## Small glutamine-rich tetratricopeptide repeat-containing protein alpha (SGTA), Homo sapiens (entries 1 to 250 of 1000)

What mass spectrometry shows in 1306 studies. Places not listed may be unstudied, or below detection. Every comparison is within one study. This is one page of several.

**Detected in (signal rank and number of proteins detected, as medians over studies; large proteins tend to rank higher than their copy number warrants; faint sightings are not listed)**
  DKFZ-BT40 cells; rank 68 of 5600 (1 study)
  DKFZ-BT66 cells; rank 70 of 5700 (1 study)
  iPSC-derived midbrain progenitor cells; rank 140 of 6700 (1 study)
  telencephalic organoids; rank 180 of 5900 (1 study)
  B-ALL cells; rank 110 of 1800 (1 study)
  BT40 cells; rank 210 of 4600 (1 study)
  glioblastoma stem cells; rank 230 of 3400 (1 study)
  double-positive cells; rank 310 of 5800 (1 study)
  neurons; rank 310 of 5800 (1 study)
  placental villi (Homo sapiens with Zika virus); rank 240 of 3200 (1 study)
  placental villi; rank 300 of 3200 (1 study)
  iPSC-derived midbrain dopaminergic neurons; rank 450 of 6800 (2 studies, 420 to 480)
  iPSC-derived dopaminergic neurons; rank 520 of 8800 (1 study)
  neural progenitor cells; rank 450 of 5700 (5 studies, 400 to 800)
  Flp-In 293 cells; rank 520 of 7700 (1 study)
  iPSC-derived neural stem cells (Homo sapiens with Dengue virus); rank 240 of 1500 (1 study)
  HMEC-1 cells; rank 360 of 3300 (1 study)
  SK-MEL-2 cells; rank 510 of 6600 (1 study)
  lymphoma cell lines; rank 600 of 9100 (1 study)
  MD55A3 cells; rank 580 of 7700 (1 study)
  HEK293T cells (Homo sapiens with Severe acute respiratory syndrome coronavirus 2); rank 480 of 5200 (1 study)
  iPSC-derived neural stem cells; rank 280 of 1500 (1 study)
  neural stem cells; rank 670 of 8400 (2 studies, 440 to 890)
  colon cancer cells; rank 570 of 6100 (1 study)
  NB1 cells; rank 690 of 8300 (2 studies, 630 to 750)
  HEK293A cells; rank 500 of 4400 (1 study)
  HEK293 Flp-In cells; rank 710 of 8400 (1 study)
  HMy2.C1R cells; rank 680 of 7700 (1 study)
  MV4-11 cells; rank 620 of 6300 (6 studies, 440 to 1600)
  HCT-15 cells; rank 600 of 5900 (2 studies, 150 to 1100)
  cerebral organoids; rank 580 of 5400 (9 studies, middle half 480 to 720)
  QBI-293 cells; rank 660 of 7000 (1 study)
  SK-N-BE(2) cells; rank 650 of 6600 (2 studies, 390 to 920)
  OPM-2 cells; rank 750 of 8100 (1 study)
  LPS141 cells; rank 680 of 6600 (1 study)
  H1299 cells; rank 720 of 7300 (3 studies, 570 to 910)
  iPSC-derived neural stem cells (Homo sapiens with Zika virus); rank 320 of 1500 (1 study)
  monocytes (Homo sapiens with Zika virus); rank 450 of 2800 (1 study)
  intrahepatic cholangiocarcinoma cell lines; rank 440 of 2700 (1 study)
  choroid plexus organoids; rank 690 of 6300 (1 study)
  SK-N-BE(2)-C cells; rank 610 of 4700 (1 study)
  iPSC-derived neuronal cells; rank 780 of 7600 (1 study)
  KARPAS-45 cells; rank 520 of 3400 (1 study)
  induced neurons; rank 690 of 5900 (5 studies, 340 to 1500)
  NCI-H660 cells; rank 900 of 9500 (1 study)
  pluripotent stem cell-derived neurons; rank 590 of 4100 (1 study)
  MEL202 R625G-DEG cells; rank 850 of 7900 (1 study)
  EGI-1 cells; rank 750 of 5800 (1 study)
  CD34+ hematopoietic stem/progenitor cells; rank 840 of 7000 (1 study)
  NT2 cells; rank 780 of 6100 (2 studies, 600 to 970)
  pluripotent stem cells; rank 760 of 5600 (1 study)
  diffuse intrinsic pontine glioma cells; rank 520 of 2600 (1 study)
  bone marrow mesenchymal progenitor cells; rank 600 of 3500 (1 study)
  1321N1 cells; rank 1100 of 11000 (1 study)
  K562 cells; rank 800 of 6000 (22 studies, middle half 670 to 1200)
  motor cortex; rank 570 of 3000 (1 study)
  SK-OV-3 cells; rank 600 of 3400 (6 studies, 380 to 1700)
  Hep3B2.1-7 cells; rank 840 of 6600 (1 study)
  MAST109 cells; rank 970 of 8700 (1 study)
  cancer cell lines; rank 870 of 6900 (2 studies, 570 to 1200)
  Jurkat cells; rank 800 of 5600 (19 studies, middle half 670 to 1000)
  medulloblastoma; rank 940 of 7700 (2 studies, 700 to 1200)
  hESC-derived organoids; rank 910 of 7200 (1 study)
  NT2-D1 cells; rank 750 of 4800 (1 study)
  JeKo-1 cells; rank 800 of 5500 (1 study)
  patient-derived glioblastoma cells; rank 690 of 4100 (1 study)
  HGEK-16 gingival keratinocytes (Homo sapiens with Aggregatibacter aphrophilus); rank 620 of 3300 (1 study)
  pancreatic cancer cells; rank 920 of 7000 (2 studies, 770 to 1100)
  HGEK-16 gingival keratinocytes; rank 610 of 3100 (1 study)
  Mast97 cells; rank 1000 of 8700 (1 study)
  SH-SY5Y cells; rank 930 of 7100 (16 studies, middle half 740 to 1000)
  PeTa cells; rank 670 of 3700 (1 study)
  GAMG cells; rank 930 of 7000 (2 studies, 620 to 1200)
  stem cell-derived islets; rank 760 of 4700 (1 study)
  mesangial cells; rank 930 of 6800 (1 study)
  SNU-C5 cells (Homo sapiens with Escherichia coli); rank 1100 of 9100 (1 study)
  neural stem cell spheroids; rank 580 of 2600 (1 study)
  mammary xenograft tumor (Homo sapiens with Mus musculus); rank 1000 of 8100 (1 study)
  EBC-1 cells; rank 800 of 5000 (2 studies, 530 to 1100)
  hTERT RPE-1 cells; rank 960 of 7100 (3 studies, 790 to 2900)
  BEAS-2B cells; rank 570 of 2500 (3 studies, 390 to 1000)
  SNU-C5 cells; rank 1000 of 8000 (1 study)
  U1 cells (Homo sapiens with Human immunodeficiency virus 1); rank 920 of 6400 (1 study)
  LUHMES cells; rank 790 of 4700 (2 studies, 670 to 910)
  BeWo b30 cells; rank 730 of 4000 (1 study)
  HGEK-16 gingival keratinocytes (Homo sapiens with Aggregatibacter aphrophilus with Aggregatibacter actinomycetemcomitans); rank 660 of 3300 (1 study)
  MM.1S cells; rank 870 of 5600 (8 studies, middle half 710 to 1300)
  SK-N-BE(2) cells (Homo sapiens with Human alphaherpesvirus 3); rank 870 of 5600 (1 study)
  Merkel cell carcinoma xenograft tumor (Homo sapiens with Mus musculus); rank 1200 of 11000 (1 study)
  HK-2 cells (Homo sapiens with Severe acute respiratory syndrome coronavirus 2); rank 770 of 4300 (1 study)
  KCNR cells; rank 1100 of 8700 (1 study)
  MOLT-4 cells; rank 870 of 5600 (2 studies, 730 to 1000)
  EA.hy926 cells; rank 1000 of 7900 (2 studies)
  A2780 cells; rank 920 of 6100 (4 studies, 610 to 1000)
  WaGa cells (Homo sapiens with Merkel cell polyomavirus); rank 760 of 4200 (1 study)
  brainstem organoids; rank 650 of 3000 (1 study)
  brain organoids (Homo sapiens with Oropouche virus); rank 860 of 5200 (1 study)
  Ewing sarcoma cells; rank 1000 of 7300 (1 study)
  KG-1a cells; rank 920 of 6000 (1 study)
  HAP1 cells; rank 1000 of 7000 (12 studies, middle half 840 to 1400)
  NLF cells; rank 720 of 3600 (1 study)
  OMM2.5 cells; rank 700 of 3400 (1 study)
  iPSC-derived neural cells; rank 1100 of 8300 (1 study)
  LS180 cells; rank 1300 of 11000 (1 study)
  HEK293T cells; rank 870 of 5100 (48 studies, middle half 690 to 1100)
  H9 embryonic stem cells; rank 820 of 4600 (1 study)
  aortic smooth muscle cells; rank 890 of 5300 (1 study)
  low-grade serous ovarian carcinoma cell lines; rank 910 of 5500 (1 study)
  Panc-1 cells; rank 920 of 5600 (8 studies, middle half 820 to 1000)
  AsPC-1 cells; rank 900 of 5300 (2 studies, 370 to 1400)
  WM239A cells; rank 1000 of 7200 (1 study)
  RD cells; rank 1100 of 7700 (2 studies)
  HEK293 cells; rank 900 of 5300 (52 studies, middle half 720 to 1000)
  RPMI-8226 cells; rank 860 of 4900 (3 studies, 750 to 980)
  NBL-S cells; rank 780 of 3900 (1 study)
  cortical neurons; rank 580 of 2200 (1 study)
  PEER cells; rank 730 of 3400 (1 study)
  iPSC-derived astrocytes (Homo sapiens with JC polyomavirus); rank 1100 of 7600 (1 study)
  RCC4 cells; rank 1000 of 6300 (1 study)
  C-33 A cells; rank 470 of 1400 (1 study)
  astrocytes; rank 800 of 4000 (3 studies, 700 to 3300)
  PANC-1 and stellate cell co-culture; rank 600 of 2200 (1 study)
  NCH82 cells; rank 650 of 2600 (1 study)
  MRC-5 cells (Homo sapiens with Simian adenovirus Y25 with Severe acute respiratory syndrome coronavirus 2); rank 990 of 5900 (1 study)
  luminal progenitor cells; rank 990 of 5800 (1 study)
  BT-549 cells; rank 1100 of 7000 (3 studies, 650 to 1400)
  HGEK-16 gingival keratinocytes (Homo sapiens with Aggregatibacter actinomycetemcomitans); rank 750 of 3300 (1 study)
  prostate cancer cells; rank 1100 of 7100 (3 studies, 490 to 2900)
  SaOS-2 cells; rank 1100 of 7000 (1 study)
  HCT116 cells; rank 940 of 5100 (34 studies, middle half 740 to 1100)
  MKL-1 cells (Homo sapiens with Merkel cell polyomavirus); rank 820 of 3900 (1 study)
  DAOY cells; rank 1000 of 5900 (2 studies, 850 to 1200)
  LP-1 cells; rank 1200 of 8100 (1 study)
  medulloblastoma tumor; rank 1200 of 8300 (1 study)
  IGROV1 cells; rank 950 of 5200 (1 study)
  frontal lobe; rank 720 of 3000 (1 study)
  PSN1 cells; rank 1200 of 8900 (1 study)
  NALM-6 cells; rank 1200 of 8100 (1 study)
  cortical organoids; rank 920 of 4800 (5 studies, 380 to 2100)
  RKO cells; rank 970 of 5200 (9 studies, middle half 860 to 1700)
  DU145 cells; rank 1100 of 6200 (2 studies, 840 to 1300)
  LX-2 cells; rank 1100 of 7300 (2 studies, 960 to 1300)
  ALL-SIL cells; rank 770 of 3300 (1 study)
  induced pluripotent stem cells; rank 1100 of 7000 (20 studies, middle half 920 to 1600)
  pancreatic cancer cell lines; rank 800 of 3500 (1 study)
  cardiac endothelial cells; rank 1200 of 8400 (1 study)
  cardiac microtissue; rank 780 of 3300 (1 study)
  C1R cells; rank 640 of 2200 (1 study)
  glioma stem cells; rank 1100 of 7000 (3 studies, 720 to 1300)
  cholangiocytes; rank 1200 of 7500 (1 study)
  brain endothelial cells; rank 1300 of 8500 (1 study)
  H460 cells; rank 940 of 4800 (2 studies, 850 to 1000)
  embryoid bodies; rank 1200 of 7200 (1 study)
  A549 cells (Homo sapiens with Simian adenovirus Y25 with Severe acute respiratory syndrome coronavirus 2); rank 1100 of 6400 (1 study)
  AC16 cells (Homo sapiens with Severe acute respiratory syndrome coronavirus 2); rank 910 of 4400 (1 study)
  NCI-H23 cells; rank 1000 of 5400 (2 studies, 550 to 1500)
  cardiac organoids; rank 1000 of 5200 (2 studies, 910 to 1100)
  Flp-In T-REx 293 cells; rank 1300 of 8300 (1 study)
  triple-negative breast cancer cells; rank 660 of 2300 (1 study)
  U-87 MG cells; rank 1200 of 7400 (3 studies, 840 to 1200)
  T-ALL cells; rank 960 of 4800 (2 studies, 870 to 1100)
  CCRF-CEM cells; rank 840 of 3600 (1 study)
  hepatic progenitor cells; rank 810 of 3400 (1 study)
  BT-474 cells; rank 1100 of 6100 (3 studies, 1000 to 3100)
  HFFF-TERT fibroblasts (Homo sapiens with Vaccinia virus); rank 1200 of 6900 (2 studies, 930 to 1400)
  BJ fibroblasts; rank 700 of 2500 (1 study)
  SK-MEL-147 cells; rank 1300 of 8000 (1 study)
  U251 cells; rank 1000 of 5400 (3 studies, 460 to 1300)
  LS1034 cells; rank 1300 of 7900 (1 study)
  neuroepithelial stem cells; rank 800 of 3200 (1 study)
  pericytes (Homo sapiens with Severe acute respiratory syndrome coronavirus 2); rank 1200 of 6500 (1 study)
  Kasumi-1 cells; rank 960 of 4500 (3 studies, 870 to 1200)
  iPSC-derived myoblasts; rank 1100 of 5700 (1 study)
  tumor; rank 1100 of 6200 (1 study)
  Mono-Mac-6 cells; rank 1100 of 6000 (1 study)
  LGG275 astrocytoma cells; rank 1000 of 5300 (1 study)
  HFFF-TERT fibroblasts; rank 1200 of 6900 (2 studies, 940 to 1400)
  SKOV3-IP1 cells; rank 1100 of 6300 (1 study)
  fibroblasts (Homo sapiens with human cytomegalovirus); rank 1200 of 6600 (1 study)
  HD-MB03 cells; rank 950 of 4300 (2 studies, 860 to 1000)
  P12-ICHIKAWA cells; rank 830 of 3300 (1 study)
  liver endothelial cells; rank 1300 of 8400 (1 study)
  trophoblast stem cells; rank 1000 of 5200 (2 studies, 800 to 1300)
  SK-N-SH cells (Homo sapiens with Severe acute respiratory syndrome coronavirus 2); rank 980 of 4600 (1 study)
  LOUCY cells; rank 870 of 3600 (1 study)
  pancreatic stellate cells; rank 940 of 4200 (1 study)
  leukemic stem/progenitor cells; rank 1300 of 7800 (1 study)
  MIA PaCa-2 cells; rank 1000 of 5100 (13 studies, middle half 860 to 1400)
  U937 cells; rank 1100 of 5400 (6 studies, 350 to 1200)
  HPB-ALL cells; rank 820 of 3200 (1 study)
  SNU-423 cells; rank 1200 of 6600 (1 study)
  KG-1 cells; rank 1100 of 6000 (1 study)
  Ramos cells; rank 970 of 4500 (5 studies, 780 to 1400)
  WM-266-4 cells; rank 720 of 2500 (1 study)
  SK-MEL-239 cells; rank 1000 of 4700 (1 study)
  AC16 cells; rank 1200 of 6500 (2 studies, 1000 to 1300)
  ABC-1 cells; rank 840 of 3300 (1 study)
  kidney endothelial cells; rank 1300 of 8500 (1 study)
  skin organoid epidermis; rank 1200 of 7100 (1 study)
  PL-21 cells; rank 1100 of 5700 (1 study)
  lung endothelial cells; rank 1400 of 8500 (1 study)
  skin-derived mast cells; rank 940 of 4100 (1 study)
  iPSC-derived retinal pigment epithelium; rank 1300 of 7600 (1 study)
  NCI-H2030 cells; rank 1100 of 5600 (2 studies, 790 to 1400)
  red blood cells; rank 430 of 840 (3 studies, 300 to 500)
  KMS-34 cells; rank 1000 of 4700 (1 study)
  teratoma; rank 860 of 3400 (1 study)
  LM2 cells; rank 1300 of 7400 (1 study)
  T2 cells; rank 1000 of 4700 (1 study)
  blood outgrowth endothelial cells; rank 1400 of 8300 (1 study)
  ovarian clear cell carcinoma cells; rank 1200 of 6100 (1 study)
  neural retina; rank 420 of 810 (1 study)
  lymph node perfusate; rank 570 of 1500 (1 study)
  TEX cells; rank 1200 of 6800 (1 study)
  OCI-AML5 cells; rank 1200 of 5900 (1 study)
  MEG-01 cells; rank 1300 of 7300 (2 studies)
  Huh7 cells (Homo sapiens with Zika virus); rank 640 of 1800 (1 study)
  endothelial colony forming cells; rank 1400 of 8300 (1 study)
  A431 cells; rank 1200 of 6200 (4 studies, 360 to 1600)
  hCMEC/D3 cells; rank 1100 of 5500 (2 studies, 560 to 1700)
  COR-L24 cells; rank 1400 of 8500 (1 study)
  H1975 cells; rank 830 of 3000 (1 study)
  premotor cortex; rank 920 of 3700 (1 study)
  mature monocyte-derived dendritic cells; rank 930 of 3800 (1 study)
  AMO-1 cells; rank 950 of 3900 (2 studies, 820 to 1100)
  ECRF24 cells; rank 870 of 3300 (1 study)
  THP-1 cells (Homo sapiens with Mycobacterium marinum); rank 840 of 3100 (1 study)
  JSQ-3 cells; rank 860 of 3300 (1 study)
  internal thoracic artery endothelial cells; rank 830 of 3000 (1 study)
  SUM159PT cells; rank 1100 of 5600 (5 studies, 410 to 3000)
  T-REx-293 cells; rank 1300 of 7100 (2 studies, 990 to 1600)
  lentoid bodies; rank 1400 of 8700 (1 study)
  iPSC-derived neurons; rank 1300 of 6800 (6 studies, 820 to 4300)
  OECM-1 cells; rank 1200 of 6700 (1 study)
  SQ20B cells; rank 870 of 3200 (1 study)
  epithelial cells; rank 820 of 2900 (1 study)
  hippocampus; rank 990 of 4100 (4 studies, 950 to 2200)
  HEL cells; rank 1100 of 5500 (1 study)
  ES-2 cells; rank 1100 of 4800 (1 study)
  HUVEC; rank 1200 of 6300 (6 studies, 860 to 3200)
  AGS cells; rank 1100 of 5300 (3 studies, 910 to 1300)
  WPMY-1 cells; rank 860 of 3100 (1 study)
  BE(2)-C cells; rank 1100 of 5400 (2 studies, 640 to 1700)
  H441 cells; rank 1400 of 7600 (3 studies, 1100 to 1700)
  HSB-2 cells; rank 900 of 3300 (1 study)
  MelJuSo cells; rank 1100 of 5000 (2 studies, 530 to 1700)
  LN-18 cells; rank 740 of 2300 (1 study)
  SCC61 cells; rank 900 of 3300 (1 study)
  mobilized peripheral blood CD34+ cells; rank 1400 of 8300 (1 study)
  tumor pericytes; rank 1200 of 5600 (1 study)